**Homo sapiens UBE2V1 (Ubiquitin-conjugating enzyme E2 variant 1) (entries 1 to 238 of 955)**

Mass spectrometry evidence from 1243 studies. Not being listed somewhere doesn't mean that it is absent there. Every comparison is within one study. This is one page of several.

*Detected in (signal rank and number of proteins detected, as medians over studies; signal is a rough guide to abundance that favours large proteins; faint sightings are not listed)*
* MDA-MB-436 cells  no. 49 of 1600 (1 study)
* aortic smooth muscle cells  no. 120 of 5300 (1 study)
* OVSAHO cells  no. 120 of 5000 (1 study)
* KURAMOCHI cells  no. 140 of 5100 (1 study)
* NIH:OVCAR-3 cells  no. 140 of 4900 (1 study)
* MFM223 and MDA-MB-231 cells  no. 180 of 6900 (1 study)
* cholangiocytes  no. 230 of 7500 (1 study)
* ES-2 cells  no. 190 of 4800 (1 study)
* H1299 cells  no. 230 of 7300 (3 studies, 52 to 360)
* CaOV3 cells  no. 190 of 5000 (1 study)
* NT2 cells  no. 220 of 6100 (2 studies, 140 to 300)
* chronic lymphocytic leukemia cells  no. 190 of 3800 (3 studies, 180 to 570)
* trophectoderm-like cells  no. 290 of 8600 (1 study)
* imBMEP-A cells  no. 190 of 3500 (1 study)
* AC16 cells  no. 260 of 6500 (2 studies, 230 to 280)
* kidney endothelial cells  no. 290 of 8500 (1 study)
* LX-2 cells  no. 280 of 7300 (2 studies, 210 to 350)
* brain endothelial cells  no. 300 of 8500 (1 study)
* liver endothelial cells  no. 310 of 8400 (1 study)
* lung endothelial cells  no. 320 of 8500 (1 study)
* lymphoma cell lines  no. 330 of 9100 (1 study)
* OMM2.5 cells  no. 200 of 3400 (1 study)
* A2780 cells  no. 280 of 6100 (4 studies, 240 to 300)
* hematopoietic stem cells  no. 220 of 3500 (1 study)
* gingival fibroblasts (Homo sapiens with Human alphaherpesvirus 1)  no. 270 of 5200 (1 study)
* 143B cells  no. 250 of 4500 (1 study)
* blood outgrowth endothelial cells  no. 350 of 8300 (1 study)
* HEK293 Flp-In cells  no. 350 of 8400 (1 study)
* C3A cells  no. 230 of 3400 (1 study)
* iPSC-derived dopaminergic neurons  no. 360 of 8800 (1 study)
* cardiac endothelial cells  no. 380 of 8400 (1 study)
* Panc-1 cells  no. 300 of 5300 (7 studies, 170 to 430)
* brain organoids (Homo sapiens with Oropouche virus)  no. 300 of 5200 (1 study)
* induced neurons  no. 340 of 6400 (5 studies, 210 to 3100)
* H441 cells  no. 370 of 7600 (3 studies, 350 to 950)
* SW1990 cells  no. 360 of 7000 (1 study)
* intrahepatic cholangiocarcinoma cell lines  no. 220 of 2700 (1 study)
* IGROV1 cells  no. 310 of 5200 (1 study)
* MOLM-13 cells  no. 390 of 7600 (2 studies, 240 to 540)
* IMR-90 cells  no. 420 of 8800 (1 study)
* BT-474 cells  no. 360 of 6100 (3 studies, 59 to 730)
* hTERT RPE-1 cells  no. 390 of 7100 (3 studies, 360 to 3200)
* naive B cells  no. 270 of 3300 (2 studies, 81 to 460)
* endothelial colony forming cells  no. 450 of 8300 (1 study)
* T24 cells  no. 270 of 3000 (3 studies, 22 to 680)
* A431 cells  no. 390 of 6200 (4 studies, 160 to 900)
* A549-ACE2 cells (Homo sapiens with Severe acute respiratory syndrome-related coronavirus)  no. 380 of 5700 (1 study)
* SKOV3-IP1 cells  no. 400 of 6300 (1 study)
* MD55A3 cells  no. 440 of 7700 (1 study)
* skin organoid epidermis  no. 430 of 7100 (1 study)
* H460 cells  no. 410 of 6500 (1 study)
* CD8+ CAR-T cells  no. 410 of 6400 (1 study)
* mobilized peripheral blood CD34+ cells  no. 470 of 8300 (1 study)
* microglia  no. 440 of 7200 (1 study)
* UM-UC-3 cells  no. 370 of 5200 (1 study)
* melanoma tumor  no. 280 of 2700 (1 study)
* Flp-In 293 cells  no. 460 of 7700 (1 study)
* naive T cells  no. 390 of 5400 (1 study)
* kidney tubules  no. 380 of 5000 (1 study)
* K562 cells  no. 440 of 6500 (18 studies, middle half 310 to 750)
* diffuse intrinsic pontine glioma cells  no. 280 of 2600 (1 study)
* red blood cells  no. 120 of 490 (7 studies, 51 to 290)
* HCT-15 cells  no. 430 of 5900 (2 studies, 61 to 790)
* SK-HEP-1 cells  no. 340 of 3600 (1 study)
* colon cancer cells  no. 440 of 6100 (1 study)
* anterior lens capsule  no. 420 of 5500 (1 study)
* HMy2.C1R cells  no. 500 of 7700 (1 study)
* NCI-H660 cells  no. 550 of 9500 (1 study)
* RMG-1 cells  no. 290 of 2500 (1 study)
* pluripotent stem cells  no. 440 of 5600 (1 study)
* bile  no. 260 of 2000 (2 studies, 220 to 300)
* BLM cells  no. 520 of 7700 (1 study)
* leukemic stem/progenitor cells  no. 520 of 7800 (1 study)
* lung adenocarcinoma  no. 410 of 4800 (2 studies, 300 to 520)
* A375R cells  no. 450 of 5600 (1 study)
* OVCAR-3 cells  no. 520 of 7300 (3 studies, 89 to 4800)
* gingival crevicular fluid (Homo sapiens with microbial community)  no. 300 of 2500 (1 study)
* hepatic progenitor cells  no. 350 of 3400 (1 study)
* skin-derived mast cells  no. 390 of 4100 (1 study)
* gastric cancer cell lines  no. 530 of 7500 (1 study)
* NT2-D1 cells  no. 430 of 4800 (1 study)
* JHOC-5 cells  no. 520 of 6900 (2 studies, 120 to 920)
* SK-MEL-147 cells  no. 560 of 8000 (1 study)
* brain microvascular endothelial cells  no. 420 of 4500 (4 studies, 250 to 540)
* LN-18 cells  no. 300 of 2300 (1 study)
* stratum corneum  no. 380 of 3500 (1 study)
* OPM-2 cells  no. 580 of 8100 (1 study)
* umbilical cord blood  no. 300 of 2200 (1 study)
* Huh1 cells  no. 490 of 5900 (2 studies, 240 to 750)
* LGG275 astrocytoma cells  no. 470 of 5300 (1 study)
* iPSC-derived midbrain dopaminergic neurons  no. 550 of 6800 (2 studies, 170 to 940)
* COR-L24 cells  no. 620 of 8500 (1 study)
* Huh-7 Lunet cells  no. 350 of 2700 (1 study)
* WM239A cells  no. 580 of 7200 (1 study)
* medulla oblongata  no. 370 of 2900 (1 study)
* SET-2 cells  no. 530 of 5900 (1 study)
* ReN-derived astrocytes  no. 330 of 2300 (1 study)
* LNCaP cells  no. 550 of 6300 (5 studies, 390 to 1200)
* exocrine pancreas  no. 530 of 5800 (2 studies, 480 to 570)
* BE(2)-C cells  no. 510 of 5400 (2 studies, 320 to 700)
* PNT1A cells  no. 500 of 5300 (1 study)
* keratinocytes  no. 450 of 4100 (6 studies, 360 to 1300)
* SeAx cells  no. 410 of 3500 (1 study)
* SK-MEL-2 cells  no. 640 of 8000 (1 study)
* memory T cells  no. 530 of 5500 (1 study)
* lentoid bodies  no. 670 of 8700 (1 study)
* PC-3 cells  no. 550 of 5800 (8 studies, middle half 470 to 690)
* CD8+ T cell clones  no. 380 of 2800 (1 study)
* aortic endothelial cells  no. 560 of 6100 (2 studies, 300 to 840)
* Hs68 cells  no. 250 of 1200 (1 study)
* head and neck squamous cell carcinoma tumor  no. 700 of 9200 (1 study)
* subcutaneous adipose tissue  no. 400 of 3100 (4 studies, 280 to 600)
* colorectal adenoma  no. 530 of 5200 (2 studies, 400 to 650)
* astrocytes  no. 460 of 4000 (3 studies, 340 to 3600)
* pancreatic islets  no. 610 of 6900 (1 study)
* brain  no. 480 of 4300 (4 studies, 80 to 1600)
* CD4+ T cells  no. 530 of 5200 (4 studies, 210 to 2000)
* KG-1 cells  no. 570 of 6000 (1 study)
* C-28/I2 cells  no. 460 of 3800 (1 study)
* dermal fibroblasts  no. 550 of 5400 (8 studies, middle half 420 to 870)
* cerebral cortex  no. 460 of 3700 (5 studies, 190 to 1400)
* SK-N-BE(2) cells  no. 610 of 6600 (2 studies, 420 to 790)
* umbilical vein endothelial cells  no. 480 of 4100 (6 studies, 300 to 860)
* PL-21 cells  no. 570 of 5700 (1 study)
* A375 cells  no. 560 of 5500 (15 studies, middle half 410 to 840)
* melanoma  no. 650 of 7300 (3 studies, 250 to 1000)
* SIG-M5 cells  no. 590 of 5800 (1 study)
* neural progenitor cells  no. 620 of 6500 (4 studies, 220 to 1400)
* small airway  no. 400 of 2600 (1 study)
* HT-29 cells  no. 670 of 7500 (5 studies, 230 to 1300)
* liver metastasis  no. 650 of 7000 (1 study)
* SW480 cells  no. 620 of 6400 (6 studies, 240 to 1600)
* Caco-2 cells  no. 520 of 4500 (7 studies, 260 to 1600)
* rectal cancer  no. 490 of 4000 (1 study)
* HPB-ALL cells  no. 440 of 3200 (1 study)
* bone marrow  no. 340 of 1900 (1 study)
* hepatocyte-like cells  no. 450 of 3300 (1 study)
* PANC-1 and stellate cell co-culture  no. 370 of 2200 (1 study)
* myocardium  no. 420 of 2800 (1 study)
* MNT-1 cells  no. 600 of 5800 (2 studies, 220 to 980)
* THP-1 macrophages  no. 550 of 4800 (9 studies, middle half 450 to 590)
* HUVEC  no. 580 of 5400 (6 studies, 370 to 2000)
* iPSC-derived myoblasts  no. 600 of 5700 (1 study)
* PC-3 and PC-3M cells  no. 410 of 2600 (1 study)
* TT cells  no. 720 of 8100 (1 study)
* glomeruli  no. 340 of 1900 (3 studies, 70 to 1100)
* LUHMES cells  no. 550 of 4700 (2 studies, 400 to 700)
* ME-1 cells  no. 610 of 5800 (1 study)
* temporal lobe  no. 490 of 3800 (1 study)
* motor cortex  no. 440 of 3000 (1 study)
* blood  no. 220 of 760 (2 studies, 220 to 230)
* iPSC-derived midbrain progenitor cells  no. 670 of 6700 (1 study)
* iPSC-derived neurons  no. 670 of 6800 (6 studies, 240 to 4400)
* NCI-H2030 cells  no. 660 of 6500 (2 studies, 570 to 750)
* KG-1a cells  no. 630 of 6000 (1 study)
* HBEC3-KT cells  no. 560 of 4600 (1 study)
* LPS141 cells  no. 740 of 8200 (1 study)
* epithelium overlying fibroblastic foci  no. 410 of 2500 (1 study)
* THP-1 cells  no. 590 of 5100 (15 studies, middle half 410 to 1100)
* T cells  no. 500 of 3700 (7 studies, 260 to 2000)
* HEK293 cells  no. 640 of 5900 (41 studies, middle half 440 to 920)
* RD cells  no. 720 of 7700 (2 studies, 390 to 1100)
* left ventricle  no. 560 of 4700 (4 studies, 530 to 1900)
* iPSC-derived astrocytes  no. 680 of 6800 (4 studies, 550 to 2000)
* KM12SM cells  no. 680 of 6700 (1 study)
* SK-OV-3 cells  no. 550 of 4400 (4 studies, 380 to 1600)
* epidermis of skin equivalent  no. 510 of 3700 (1 study)
* MCF7 cells  no. 530 of 4000 (31 studies, middle half 350 to 830)
* H1792 cells  no. 450 of 2900 (1 study)
* GAMG cells  no. 680 of 6600 (1 study)
* BJ-5ta cells  no. 680 of 6400 (1 study)
* OE19 cells  no. 480 of 3200 (1 study)
* HMEC-1 cells  no. 490 of 3300 (1 study)
* HepG2 cells  no. 670 of 6200 (17 studies, middle half 390 to 1000)
* endometrium  no. 540 of 4000 (1 study)
* Burkitt lymphoma tumor  no. 600 of 4900 (1 study)
* mural thrombus  no. 360 of 1700 (1 study)
* CFPAC-1 cells  no. 400 of 2200 (2 studies, 300 to 500)
* skin fibroblasts  no. 550 of 4100 (6 studies, 400 to 850)
* SK-N-SH cells (Homo sapiens with Japanese encephalitis virus)  no. 490 of 3200 (1 study)
* MV4-11 cells  no. 690 of 6300 (6 studies, 350 to 1400)
* parietal cortex  no. 530 of 3700 (1 study)
* CCRF-CEM cells  no. 530 of 3600 (1 study)
* reticulocytes  no. 300 of 1200 (1 study)
* MM6 cells  no. 680 of 5900 (1 study)
* KGN cells  no. 560 of 4100 (3 studies, 460 to 810)
* SK-N-SH cells (Homo sapiens with West Nile virus)  no. 500 of 3200 (1 study)
* 1321N1 cells  no. 920 of 11000 (1 study)
* HFF-1 cells  no. 610 of 4700 (4 studies, 360 to 820)
* Caco-2 cells (Homo sapiens with Severe acute respiratory syndrome coronavirus 2)  no. 640 of 5100 (4 studies, 280 to 990)
* LP-1 cells  no. 810 of 8100 (1 study)
* Hs 766T cells  no. 440 of 2400 (2 studies, 420 to 460)
* vagina (microbial community with Homo sapiens)  no. 210 of 520 (1 study)
* induced pluripotent stem cells  no. 770 of 7200 (17 studies, middle half 420 to 1100)
* blood neutrophils  no. 560 of 3900 (8 studies, middle half 520 to 930)
* glioblastoma  no. 510 of 3200 (7 studies, 260 to 3900)
* H9 embryonic stem cells  no. 610 of 4600 (1 study)
* AML cells  no. 660 of 5400 (2 studies, 270 to 1100)
* RCC4 cells  no. 720 of 6300 (1 study)
* hippocampal graft (Homo sapiens with Mus musculus)  no. 800 of 7600 (1 study)
* frontal cortex  no. 550 of 3700 (5 studies, 220 to 1200)
* iPSC-derived neural stem cells  no. 350 of 1500 (1 study)
* AsPC-1 cells  no. 580 of 4000 (3 studies, 400 to 1100)
* dental pulp stem cells  no. 600 of 4400 (1 study)
* tumor interstitial fluid  no. 430 of 2200 (1 study)
* SUIT-2 cells  no. 440 of 2300 (2 studies, 370 to 510)
* ALL-SIL cells  no. 530 of 3300 (1 study)
* NCI-H292 cells  no. 420 of 2000 (1 study)
* HEL92.1.7 cells  no. 710 of 5800 (1 study)
* MM.1S cells  no. 700 of 5600 (8 studies, middle half 580 to 1200)
* HD-MB03 cells  no. 620 of 4300 (2 studies, 220 to 1000)
* intestinal organoid monolayers (Homo sapiens with microbial community)  no. 740 of 6300 (1 study)
* gastric tumor stroma  no. 370 of 1500 (1 study)
* dorsal subventricular zone  no. 260 of 770 (1 study)
* macrophages  no. 570 of 3600 (2 studies, 450 to 690)
* cardiac fibroblasts  no. 590 of 3900 (1 study)
* JeKo-1 cells  no. 700 of 5500 (1 study)
* Mono-Mac-6 cells  no. 730 of 6000 (1 study)
* SUP-T1 cells  no. 530 of 3100 (1 study)
* iPSC-derived microglia  no. 780 of 6700 (2 studies, 540 to 1000)
* 22Rv1 cells  no. 680 of 5100 (9 studies, middle half 540 to 1400)
* PL45 cells  no. 480 of 2500 (1 study)
* urinary bladder  no. 650 of 4600 (1 study)
* endometrial stromal cells  no. 340 of 1300 (1 study)
* spinal cord  no. 280 of 820 (1 study)
* cerebellar white matter  no. 290 of 890 (1 study)
* gastric tumor tissue immune cells  no. 390 of 1600 (1 study)
* KM12C cells  no. 800 of 6800 (1 study)
* RS4;11 cells  no. 740 of 5800 (1 study)
* thrombus  no. 470 of 2300 (1 study)
* ECRF24 cells  no. 560 of 3300 (1 study)
* PSN1 cells  no. 920 of 8900 (1 study)
* patient-derived tumoroids  no. 800 of 6600 (1 study)
* Ewing sarcoma xenograft tumors (Homo sapiens with Mus musculus)  no. 730 of 5600 (1 study)
* white matter  no. 440 of 2000 (4 studies, 280 to 700)
* EOL-1 cells  no. 750 of 5900 (1 study)
* infrarenal aorta  no. 480 of 2300 (1 study)
* VCaP cells  no. 780 of 6300 (2 studies, 530 to 1000)